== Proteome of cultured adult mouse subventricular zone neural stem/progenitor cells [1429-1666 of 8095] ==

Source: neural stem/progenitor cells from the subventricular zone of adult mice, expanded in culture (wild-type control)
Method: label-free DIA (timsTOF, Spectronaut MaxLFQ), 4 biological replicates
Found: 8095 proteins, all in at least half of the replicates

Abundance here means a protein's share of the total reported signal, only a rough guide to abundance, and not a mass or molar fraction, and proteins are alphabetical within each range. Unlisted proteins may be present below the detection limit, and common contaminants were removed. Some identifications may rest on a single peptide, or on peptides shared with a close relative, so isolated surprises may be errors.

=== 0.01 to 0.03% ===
Aarsd1
Abracl
Acot7
Actr1b
Agps
Aip
Akt1
Ampd2
Anapc2
Anapc5
Ap1b1
Aplp2
Appl1
Arfip1
Arhgef40
Arpc1b
Ash2l
Atm
Atp2b1
Atp6v1c1
Atxn2
Bap1
Bpnt2
Btf3l4
Bud31
Cab39
Cap1
Carm1
Cbx1
Cbx5
Cd93
Cdc123
Cdc16
Cdc23
Cdc42bpb
Cdc73
Cdk2
Clint1
Clns1a
Clpp
Coa3
Cops5
Cops8
Cpne3
Cpne8
Cryz
Ctsc
Cttnbp2nl
Cul4b
Cul7
Cyria
Czib
Dazap1
Dbn1
Dclk2
Decr1
Dennd2a
Dido1
Dnajc11
Dync1i2
Echs1
Eif1
Elp2
Emc8
Eml4
Epb41l2
Exoc4
Faf1
Faf2
Fam98a
Fdft1
Fip1l1
Gatad2a
Gclm
Gigyf2
Glrx5
Gna11
Gnl1
Gorasp2
Gpc1
Grpel1
Gsk3b
Gsn
Heatr3
Hibadh
Hmgcr
Hook3
Hpcal1
Hsdl2
Igbp1
Ipo11
Itpa
Ivns1abp
Jpt2
Kdm3b
Khdrbs3
Kif1b
Kifc1
Kntc1
Kpna4
Lama5
Lancl1
Letm1
Lsm8
Lxn
Lyn
Lzic
Macroh2a2
Maged1
Map1a
Map2k1
Map7d1
Mccc1
Mccc2
Mmut
Mon2
Mta1
Mta3
Mtss2
Mtx1
Mtx2
Ncor2
Ndufa12
Ndufab1
Ndufb7
Ndufs7
Nf1
Nfib
Nif3l1
Nova1
Nsd2
Nt5c3b
Ntmt1
Nup50
Nup88
Pabpn1
Paf1
Pafah1b3
Pald1
Papola
Paxbp1
Pcnp
Pcyox1
Pcyox1l
Pdcd6
Pde12
Pes1
Pfdn5
Pgrmc2
Pkn2
Plrg1
Pmvk
Pnpt1
Pold2
Poldip2
Pole
Ppp4r2
Ppp6c
Prkaca
Ptpn9
Ptprf
Ptrh2
Pum3
Purb
Pycr1
Pygm
Q6PIU9 – Uncharacterized protein FLJ45252 homolog
Rad23b
Rbm12
Rcn1
Rfc2
Rhot1
Rnf2
Rnmt
Rnpep
Rpa3
Rps6ka1
Rrp12
Rrs1
S100a11
Sall2
Samhd1
Sar1a
Scaf8
Sccpdh
Sec22b
Sec23ip
Sec61b
Sec61g
Sec63
Sh3glb1
Slc25a25
Slc4a4
Smarcc2
Snrpd1
Snrpf
Snx6
Sqle
Strn
Strn3
Strn4
Stt3b
Sub1
Supt5h
Tbrg4
Tcaf1
Tdrkh
Thoc1
Timm44
Timm8a1
Tmed4
Tmod3
Tor1aip1
Tp53bp1
Tpd52l2
Trim9
Trip4
Trnt1
Trrap
Tsen34
Tsr1
Tubg1
Ube3c
Ubl4a
Ubxn1
Ufc1
Ufl1
Utp20
Vac14
Vcpip1
Vps25
Vps26a
Washc5
Wbp2
Xpo7
Xrcc5
Yars2
Ylpm1